# Host and dietary proteins in faeces of conventional C57BL/6J mice on a 20% casein diet

Faecal pellets were collected from adult C57BL/6J mice with a normal gut microbiota after a week on a defined diet whose only protein source was 20% casein, part of a series of diets that differed mainly in protein source. Proteins were extracted from the whole pellet, digested with trypsin and identified by shotgun mass spectrometry. Faeces carry proteins shed or secreted by the host gut, including mucus, brush-border enzymes and pancreatic juice, along with undigested food.

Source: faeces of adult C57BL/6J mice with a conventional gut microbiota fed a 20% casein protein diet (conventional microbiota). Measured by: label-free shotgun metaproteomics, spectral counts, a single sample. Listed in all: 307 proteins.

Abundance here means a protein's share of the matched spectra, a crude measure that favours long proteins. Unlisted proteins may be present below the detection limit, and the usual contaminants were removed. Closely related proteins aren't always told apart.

rank	gene	protein_name	organism	amount (ppm)
1	Dmbt1	Scavenger receptor cysteine-rich domain-containing protein DMBT1	Mus musculus	90000
2	Mgam	Sucrase-isomaltase, intestinal	Mus musculus	72000
3	Fcgbp	Mucin-2	Mus musculus	42000
4	Sis	Sucrase-isomaltase, intestinal	Mus musculus	32000
5	Pnlip	Pancreatic triacylglycerol lipase	Mus musculus	28000
6	Clca1	Calcium-activated chloride channel regulator 1	Mus musculus	19000
7	Zg16	Zymogen granule membrane protein 16	Mus musculus	19000
8	ACTB	Actin, cytoplasmic 1	Gallus gallus	19000
9	Anpep	Aminopeptidase N	Mus musculus	18000
10	Alpi	Alkaline phosphatase	Mus musculus	18000
11	Igha	Immunoglobulin heavy constant alpha	Mus musculus	17000
12	Muc2	Mucin-2	Mus musculus	17000
13	Ckmt1	Creatine kinase U-type, mitochondrial	Mus musculus	15000
14	Krt8	Keratin, type II cytoskeletal 8	Mus musculus	14000
15	Prdx6	Peroxiredoxin-6	Mus musculus	13000
16	Krt19	Keratin, type I cytoskeletal 19	Mus musculus	12000
17	Leg1	Protein LEG1 homolog	Mus musculus	12000
18	Serpina3k	Serine protease inhibitor A3K	Mus musculus	12000
19	Klk1	Kallikrein-1	Mus musculus	11000
20	Naaladl1	Aminopeptidase NAALADL1	Mus musculus	11000
21	Ca6	Carbonic anhydrase 6	Mus musculus	11000
22	Cdh17	Cadherin-17	Mus musculus	11000
23	Pigr	Polymeric immunoglobulin receptor	Mus musculus	9500
24	Serpinb6	Serpin B6	Mus musculus	8900
25	Clps	Colipase	Mus musculus	8800
26	Akp3	Alkaline phosphatase	Mus musculus	8300
27	Pnliprp2	Pancreatic lipase-related protein 2	Mus musculus	8200
28	Prss2	Anionic trypsin-2	Mus musculus	8200
29	Atp5f1b	ATP synthase F(1) complex catalytic subunit beta, mitochondrial	Mus musculus	7800
30	Enpep	Glutamyl aminopeptidase	Mus musculus	7600
31	Adh6a	Alcohol dehydrogenase 6A (class V)	Mus musculus	7300
32	Cuzd1	CUB and zona pellucida-like domain-containing protein 1	Mus musculus	6900
33	Gp2	Pancreatic secretory granule membrane major glycoprotein GP2	Mus musculus	6500
34	Selenbp1	Methanethiol oxidase	Mus musculus	6500
35	Atp5f1a	ATP synthase F(1) complex subunit alpha, mitochondrial	Mus musculus	6200
36	Clca4a	Calcium-activated chloride channel regulator 4A	Mus musculus	6000
37	Anxa4	Annexin A4	Mus musculus	6000
38	Fth1	Ferritin heavy chain	Mus musculus	6000
39	Cdhr2	Cadherin-related family member 2	Mus musculus	5900
40	Ctrb1	Chymotrypsinogen B	Mus musculus	5200
41	Lap3	Cytosol aminopeptidase	Mus musculus	4900
42	Aldh2	Aldehyde dehydrogenase, mitochondrial	Mus musculus	4800
43	Maoa	Amine oxidase [flavin-containing] A	Mus musculus	4600
44	Reg3g	Regenerating islet-derived protein 3-gamma	Mus musculus	4600
45	Anxa2	Annexin A2	Mus musculus	4500
46	Cela3b	Chymotrypsin-like elastase family member 3B	Mus musculus	4000
47	Itln1	Intelectin-1a	Mus musculus	4000
48	Serpina1b	Alpha-1-antitrypsin 1-2	Mus musculus	3900
49	Pkm	Pyruvate kinase PKM	Mus musculus	3700
50	Ace	Angiotensin-converting enzyme	Mus musculus	3700
51	H4-I	Histone H4	Gallus gallus	3700
52	Atp1a1	Sodium/potassium-transporting ATPase subunit alpha-1	Mus musculus	3600
53	Slc25a5	ADP/ATP translocase 2	Mus musculus	3600
54	LC	MAb 110 light chain	Mus musculus	3600
55	Aco2	Aconitate hydratase, mitochondrial	Mus musculus	3500
56	Mme	Neprilysin	Mus musculus	3300
57	Cpb1	Carboxypeptidase B	Mus musculus	3300
58	Actn4	Alpha-actinin-4	Mus musculus	3300
59	Pepd	Xaa-Pro dipeptidase	Mus musculus	3200
60	Mdh2	Malate dehydrogenase, mitochondrial	Mus musculus	3200
61	Ca2	Carbonic anhydrase 2	Mus musculus	3000
62	Vil1	Villin-1	Mus musculus	3000
63	Alb	Albumin	Mus musculus	3000
64	Cycs	Cytochrome c, somatic	Mus musculus	2900
65	Dpp4	Dipeptidyl peptidase 4	Mus musculus	2900
66	Vdac1	Non-selective voltage-gated ion channel VDAC1	Mus musculus	2700
67	Ldha	L-lactate dehydrogenase A chain	Mus musculus	2700
68	Ttr	Transthyretin	Mus musculus	2600
69	Asah2	Neutral ceramidase	Mus musculus	2600
70	Atp1b1	Sodium/potassium-transporting ATPase subunit beta-1	Mus musculus	2600
71	Klk1b27	Kallikrein 1-related peptidase b27	Mus musculus	2600
72	H2ac4	Histone H2A type 1-B	Mus musculus	2600
73	Reg3b	Regenerating islet-derived protein 3-beta	Mus musculus	2400
74	Gapdh	Glyceraldehyde-3-phosphate dehydrogenase	Mus musculus	2400
75	Sod1	Superoxide dismutase [Cu-Zn]	Mus musculus	2400
76	Lct	Lactase/phlorizin hydrolase	Mus musculus	2400
77	Sdha	Succinate dehydrogenase [ubiquinone] flavoprotein subunit, mitochondrial	Mus musculus	2300
78	Mptx2	Pentraxin family member	Mus musculus	2300
79	Prss3b	trypsin	Mus musculus	2300
80	Eno1	Alpha-enolase	Mus musculus	2300
81	Dnpep	Aspartyl aminopeptidase	Mus musculus	2300
82	Tkt	Transketolase	Mus musculus	2300
83	Xpnpep2	Xaa-Pro aminopeptidase 2	Mus musculus	2200
84	Lgals4	Galectin-4	Mus musculus	2200
85	Enpp3	Ectonucleotide pyrophosphatase/phosphodiesterase family member 3	Mus musculus	2200
86	Jchain	Immunoglobulin J chain	Mus musculus	2200
87	H2BC12	Histone H2B type 1-K	Bos taurus	2200
88	Ceacam1	Cell adhesion molecule CEACAM1	Mus musculus	2000
89	Tufm	Elongation factor Tu, mitochondrial	Mus musculus	2000
90	Amy2a5	Pancreatic alpha-amylase 2a5	Mus musculus	2000
91	Muc13	Mucin-13	Mus musculus	2000
92	Mep1b	Meprin A subunit beta	Mus musculus	1900
93	Krt20	Keratin, type I cytoskeletal 20	Mus musculus	1900
94	HSPA8	Heat shock cognate 71 kDa protein	Bos taurus	1900
95	S100a8	Protein S100-A8	Mus musculus	1900
96	Cdhr5	Cadherin-related family member 5	Mus musculus	1900
97	Adh1	Alcohol dehydrogenase 1	Mus musculus	1700
98	Ywhaz	14-3-3 protein zeta/delta	Mus musculus	1700
99	Tpi1	Triosephosphate isomerase	Mus musculus	1700
100	Ces2c	Acylcarnitine hydrolase	Mus musculus	1700
101	Myh9	Myosin-9	Mus musculus	1700
102	Psap	Prosaposin	Mus musculus	1700
103	Abcb1a	ATP-dependent translocase ABCB1	Mus musculus	1700
104	Ada	Adenosine deaminase	Mus musculus	1700
105	P09206	Tubulin beta-3 chain	Gallus gallus	1700
106	Serpinb1a	Leukocyte elastase inhibitor A	Mus musculus	1700
107	Atp12a	Potassium-transporting ATPase alpha chain 2	Mus musculus	1700
108	Pdia3	Protein disulfide-isomerase A3	Mus musculus	1600
109	Mdh1	Malate dehydrogenase, cytoplasmic	Mus musculus	1600
110	Mup11	Major urinary protein 11	Mus musculus	1600
111	Lmna	Prelamin-A/C	Mus musculus	1600
112	VDAC2	Non-selective voltage-gated ion channel VDAC2	Bos taurus	1600
113	Cela2a	Chymotrypsin-like elastase family member 2A	Mus musculus	1600
114	Uqcrc1	Cytochrome b-c1 complex subunit 1, mitochondrial	Mus musculus	1600
115	Cs	Citrate synthase, mitochondrial	Mus musculus	1600
116	Tff2	Trefoil factor 2	Mus musculus	1600
117	Cox4i1	Cytochrome c oxidase subunit 4 isoform 1, mitochondrial	Mus musculus	1600
118	Pgk1	Phosphoglycerate kinase 1	Mus musculus	1400
119	calm1a	Calmodulin	Danio rerio	1400
120	RPS27A	Ubiquitin-ribosomal protein eS31 fusion protein	Gallus gallus	1400
121	Myo1a	Unconventional myosin-Ia	Mus musculus	1400
122	LOC100791600	Elongation factor Tu	Glycine max	1400
123	Cela1	Chymotrypsin-like elastase family member 1	Mus musculus	1400
124	Ethe1	Persulfide dioxygenase ETHE1, mitochondrial	Mus musculus	1400
125	Epcam	Epithelial cell adhesion molecule	Mus musculus	1400
126	ANG1	Angiogenin-1	Bos taurus	1300
127	Dpep1	Dipeptidase 1	Mus musculus	1300
128	H1-4	Histone H1.4	Mus musculus	1300
129	Dstn	Destrin	Mus musculus	1300
130	Acadm	Medium-chain specific acyl-CoA dehydrogenase, mitochondrial	Mus musculus	1300
131	Hspd1	60 kDa heat shock protein, mitochondrial	Mus musculus	1300
132	Cdh1	Cadherin-1	Mus musculus	1300
133	Myh14	Myosin-14	Mus musculus	1300
134	Cndp2	Cytosolic non-specific dipeptidase	Mus musculus	1300
135	Ctss	Cathepsin S	Mus musculus	1200
136	Muc17	Mucin 17, cell surface associated	Mus musculus	1200
137	P68432	Histone H3.1	Bos taurus	1200
138	Gfpt1	Glutamine--fructose-6-phosphate aminotransferase [isomerizing] 1	Mus musculus	1200
139	Wgn-scFv	Single-chain variable	Mus musculus	1200
140	Plec	Plectin	Mus musculus	1200
141	Scca2	Squamous cell carcinoma antigen 2	Mus musculus	1200
142	Uqcrc2	Cytochrome b-c1 complex subunit 2, mitochondrial	Mus musculus	1200
143	Pls1	Plastin-1	Mus musculus	1200
144	Klk1b22	Kallikrein 1-related peptidase b22	Mus musculus	1200
145	Pc	Pyruvate carboxylase, mitochondrial	Mus musculus	1200
146	Anxa11	Annexin A11	Mus musculus	1200
147	Krt18	Keratin, type I cytoskeletal 18	Mus musculus	1000
148	Mep1a	Meprin A subunit alpha	Mus musculus	1000
149	Tspan8	Tetraspanin-8	Mus musculus	1000
150	Slc3a1	Amino acid transporter heavy chain SLC3A1	Mus musculus	1000
151	Atp5f1c	ATP synthase F(1) complex subunit gamma, mitochondrial	Mus musculus	1000
152	TUBA1A	Tubulin alpha-1A chain	Gallus gallus	1000
153	Hadha	Trifunctional enzyme subunit alpha, mitochondrial	Mus musculus	1000
154	Ezr	Ezrin	Mus musculus	1000
155	Ppa1	Inorganic pyrophosphatase	Mus musculus	1000
156	Pfn1	Profilin-1	Mus musculus	1000
157	HSPA5	Endoplasmic reticulum chaperone BiP	Gallus gallus	1000
158	P01843	Ig lambda-1 chain C region	Mus musculus	1000
159	CLTC	Clathrin heavy chain 1	Bos taurus	1000
160	GFM2	Ribosome-releasing factor 2, mitochondrial	Gallus gallus	1000
161	MYL6	Myosin light polypeptide 6	Bos taurus	1000
162	GP2	Glycoprotein 2	Bos taurus	860
163	Gpa33	Cell surface A33 antigen	Mus musculus	860
164	Ca1	Carbonic anhydrase 1	Mus musculus	860
165	Mgam2-ps	Sucrase-isomaltase, intestinal	Mus musculus	860
166	Tst	Thiosulfate sulfurtransferase	Mus musculus	860
167	Ndufs1	NADH-ubiquinone oxidoreductase 75 kDa subunit, mitochondrial	Mus musculus	860
168	Ggt1	Glutathione hydrolase 1 proenzyme	Mus musculus	860
169	Etfb	Electron transfer flavoprotein subunit beta	Mus musculus	860
170	PRDX1	Peroxiredoxin-1	Bos taurus	860
171	Calr	Calreticulin	Mus musculus	860
172	Idh3a	Isocitrate dehydrogenase [NAD] subunit alpha, mitochondrial	Mus musculus	860
173	CSN1S2	Alpha-S2-casein	Bos taurus	860
174	Pdhb	Pyruvate dehydrogenase E1 component subunit beta, mitochondrial	Mus musculus	860
175	Ca4	Carbonic anhydrase 4	Mus musculus	860
176	Ndufv1	NADH dehydrogenase [ubiquinone] flavoprotein 1, mitochondrial	Mus musculus	860
177	Cbr1	Carbonyl reductase [NADPH] 1	Mus musculus	860
178	Ppia	Peptidyl-prolyl cis-trans isomerase A	Mus musculus	860
179	Ftl1	Ferritin light chain 1	Mus musculus	860
180	Ugdh	UDP-glucose 6-dehydrogenase	Mus musculus	860
181	Nans	N-acetylneuraminate-9-phosphate synthase	Mus musculus	860
182	Etfa	Electron transfer flavoprotein subunit alpha, mitochondrial	Mus musculus	860
183	Lypd8l	Uncharacterized protein	Mus musculus	720
184	Lgals3	Galectin-3	Mus musculus	720
185	Serpina1e	Alpha-1-antitrypsin 1-5	Mus musculus	720
186	CMPK1	UMP-CMP kinase	Bos taurus	720
187	Ighv1-53	V23-D-J-C mu protein	Mus musculus	720
188	PGAM1	Phosphoglycerate mutase 1	Bos taurus	720
189	Mtco2	Cytochrome c oxidase subunit 2	Mus musculus	720
190	Hspa9	Stress-70 protein, mitochondrial	Mus musculus	720
191	Cyc1	Cytochrome c1, heme protein, mitochondrial	Mus musculus	720
192	Hadh	Hydroxyacyl-coenzyme A dehydrogenase, mitochondrial	Mus musculus	720
193	Acaa2	3-ketoacyl-CoA thiolase, mitochondrial	Mus musculus	720
194	Arhgdia	Rho GDP-dissociation inhibitor 1	Mus musculus	720
195	P01723	Ig lambda-1 chain V region	Mus musculus	720
196	Lgals3bp	Galectin-3-binding protein	Mus musculus	720
197	Ndufs3	NADH dehydrogenase [ubiquinone] iron-sulfur protein 3, mitochondrial	Mus musculus	720
198	Ighv6-6	Immunoglobulin heavy variable 6-6	Mus musculus	720
199	Reg1	Lithostathine-1	Mus musculus	720
200	P06330	Ig heavy chain V region AC38 205.12	Mus musculus	720
201	Cox6b1	Cytochrome c oxidase subunit 6B1	Mus musculus	720
202	Anxa7	Annexin A7	Mus musculus	720
203	Gmds	GDP-mannose 4,6 dehydratase	Mus musculus	720
204	Atp5pd	ATP synthase peripheral stalk subunit d, mitochondrial	Mus musculus	720
205	Vdac3	Non-selective voltage-gated ion channel VDAC3	Mus musculus	720
206	Npc2	NPC intracellular cholesterol transporter 2	Mus musculus	720
207	Acat1	Acetyl-CoA acetyltransferase, mitochondrial	Mus musculus	720
208	CSN1S1	Alpha-S1-casein	Bos taurus	720
209	H1-5	Histone H1.5	Mus musculus	720
210	Ahcy	Adenosylhomocysteinase	Mus musculus	720
211	Acadl	Long-chain specific acyl-CoA dehydrogenase, mitochondrial	Mus musculus	720
212	Hsd11b2	11-beta-hydroxysteroid dehydrogenase type 2	Mus musculus	720
213	Gpd2	Glycerol-3-phosphate dehydrogenase, mitochondrial	Mus musculus	720
214	Etfdh	Electron transfer flavoprotein-ubiquinone oxidoreductase, mitochondrial	Mus musculus	720
215	Gsn	Gelsolin	Mus musculus	720
216	Obp1b	Odorant-binding protein 1b	Mus musculus	720
217	Slc44a4	Choline transporter-like protein 4	Mus musculus	720
218	Pglyrp1	Peptidoglycan recognition protein 1	Mus musculus	720
219	Hk2	Hexokinase-2	Mus musculus	580
220	Echs1	Enoyl-CoA hydratase, mitochondrial	Mus musculus	580
221	Slc25a3	Solute carrier family 25 member 3	Mus musculus	580
222	Sptbn1	Spectrin beta chain, non-erythrocytic 1	Mus musculus	580
223	Blmh	Bleomycin hydrolase	Mus musculus	580
224	Aox4	Aldehyde oxidase 4	Mus musculus	580
225	ACTR3	Actin-related protein 3	Gallus gallus	580
226	Sycn	Syncollin	Mus musculus	580
227	Prdx3	Thioredoxin-dependent peroxide reductase, mitochondrial	Mus musculus	580
228	Sfn	14-3-3 protein sigma	Mus musculus	580
229	COX5A	Cytochrome c oxidase subunit 5A, mitochondrial	Bos taurus	580
230	Agr2	Anterior gradient protein 2 homolog	Mus musculus	580
231	Myo15b	Myosin XVB	Mus musculus	580
232	Bsg	Basigin	Mus musculus	580
233	Clca4b	Chloride channel accessory 4B	Mus musculus	580
234	Tff3	Trefoil factor 3	Mus musculus	580
235	Mug1	Murinoglobulin-1	Mus musculus	580
236	LOC123136534	Clp R domain-containing protein	Triticum aestivum	580
237	Defa1	Alpha-defensin 1	Mus musculus	580
238	Aldoa	Fructose-bisphosphate aldolase A	Mus musculus	580
239	Serpina1d	Alpha-1-antitrypsin 1-4	Mus musculus	580
240	Pgd	6-phosphogluconate dehydrogenase, decarboxylating	Mus musculus	580
241	Suclg2	Succinate--CoA ligase [GDP-forming] subunit beta, mitochondrial	Mus musculus	580
242	EEF1A	Elongation factor 1-alpha 1	Gallus gallus	580
243	Sdhb	Succinate dehydrogenase [ubiquinone] iron-sulfur subunit, mitochondrial	Mus musculus	580
244	Atp5pb	ATP synthase peripheral stalk subunit b, mitochondrial	Mus musculus	580
245	Aldh1b1	Aldehyde dehydrogenase X, mitochondrial	Mus musculus	580
246	Flnb	Filamin-B	Mus musculus	580
247	Mvp	Major vault protein	Mus musculus	580
248	Ugt1a7	UDP-glucuronosyltransferase 1A7	Mus musculus	580
249	Sqor	Sulfide:quinone oxidoreductase, mitochondrial	Mus musculus	580
250	Pla2g1b	Phospholipase A2	Mus musculus	580
251	Try4	Trypsin-4	Mus musculus	580
252	Obp1a	Odorant-binding protein 1a	Mus musculus	580
253	PHB1	Prohibitin 1	Bos taurus	580
254	EP3-1VL	EP3-1 light chain variable region	Mus musculus	580
255	Acads	Short-chain specific acyl-CoA dehydrogenase, mitochondrial	Mus musculus	580
256	HSP90AB1	Heat shock cognate protein HSP 90-beta	Gallus gallus	580
257	Got1	Aspartate aminotransferase, cytoplasmic	Mus musculus	580
258	Plbd1	Phospholipase B-like 1	Mus musculus	580
259	LGB	Beta-lactoglobulin	Bos taurus	430
260	Anxa13	Annexin A13	Mus musculus	430
261	P01660	Ig kappa chain V-III region PC 3741/TEPC 111	Mus musculus	430
262	ARF1	ADP-ribosylation factor 1	Bos taurus	430
263	Igkv6-15	Immunoglobulin kappa variable 6-15	Mus musculus	430
264	Cox6c	Cytochrome c oxidase subunit 6C	Mus musculus	430
265	Slc25a20	Mitochondrial carnitine/acylcarnitine carrier protein	Mus musculus	430
266	YWHAB	14-3-3 protein beta/alpha	Gallus gallus	430
267	Igkv5-43	Immunoglobulin kappa chain variable 5-43	Mus musculus	430
268	Iglc2	Ig lambda-2 chain C region	Mus musculus	430
269	Cyb5b	Cytochrome b5 type B	Mus musculus	430
270	Ndufa9	NADH dehydrogenase [ubiquinone] 1 alpha subcomplex subunit 9, mitochondrial	Mus musculus	430
271	Cox5b	Cytochrome c oxidase subunit 5B, mitochondrial	Mus musculus	430
272	S100A8	Protein S100-A8	Bos taurus	430
273	Arf4	ADP-ribosylation factor 4	Mus musculus	430
274	Atp5pf	ATP synthase peripheral stalk subunit F6, mitochondrial	Mus musculus	430
275	Hk1	Hexokinase-1	Mus musculus	430
276	YWHAG	14-3-3 protein gamma	Bos taurus	430
277	Tagln2	Transgelin-2	Mus musculus	430
278	Ctnnd1	Catenin delta-1	Mus musculus	430
279	Smpdl3b	Acid sphingomyelinase-like phosphodiesterase 3b	Mus musculus	430
280	Serpina1a	Alpha-1-antitrypsin 1-1	Mus musculus	430
281	Bst1	ADP-ribosyl cyclase/cyclic ADP-ribose hydrolase 2	Mus musculus	430
282	Ctrl	Chymopasin	Mus musculus	430
283	NHERF1	Na(+)/H(+) exchange regulatory cofactor NHE-RF1	Bos taurus	430
284	Sri	Sorcin	Mus musculus	430
285	Clic1	Chloride intracellular channel protein 1	Mus musculus	430
286	ENO3	Beta-enolase	Bos taurus	430
287	Anxa3	Annexin A3	Mus musculus	430
288	Dld	Dihydrolipoyl dehydrogenase, mitochondrial	Mus musculus	430
289	Idh1	Isocitrate dehydrogenase [NADP] cytoplasmic	Mus musculus	430
290	Hsp90b1	Endoplasmin	Mus musculus	430
291	Cfl1	Cofilin-1	Mus musculus	430
292	Acadvl	Very long-chain specific acyl-CoA dehydrogenase, mitochondrial	Mus musculus	430
293	Hao2	2-Hydroxyacid oxidase 2	Mus musculus	430
294	Abat	4-aminobutyrate aminotransferase, mitochondrial	Mus musculus	430
295	RAC1	Ras-related C3 botulinum toxin substrate 1	Bos taurus	430
296	Fhl1	Four and a half LIM domains protein 1	Mus musculus	430
297	CTNNA1	Catenin alpha-1	Bos taurus	430
298	Iqgap2	Ras GTPase-activating-like protein IQGAP2	Mus musculus	430
299	Ogdh	2-oxoglutarate dehydrogenase complex component E1	Mus musculus	430
300	Slc5a1	Sodium/glucose cotransporter 1	Mus musculus	430
301	Immt	MICOS complex subunit Mic60	Mus musculus	430
302	Fahd1	Oxaloacetate tautomerase FAHD1, mitochondrial	Mus musculus	430
303	Cth	Cystathionine gamma-lyase	Mus musculus	430
304	Taldo1	Transaldolase	Mus musculus	430
305	Uqcrfs1	Cytochrome b-c1 complex subunit Rieske, mitochondrial	Mus musculus	430
306	Atp5po	ATP synthase peripheral stalk subunit OSCP, mitochondrial	Mus musculus	430
307	MTCH2	Mitochondrial carrier homolog 2	Bos taurus	430

Mucus-layer proteins (Dmbt1, Fcgbp, Muc2, Clca1, Zg16) and brush-border digestive enzymes such as sucrase-isomaltase, aminopeptidase N and alkaline phosphatase lead the list, with pancreatic enzymes (lipase, colipase, trypsin, elastase) also prominent. The list covers only mouse and diet proteins, so the bacterial proteins that make up much of a conventional faecal sample are not represented. No casein is among the top-ranked proteins.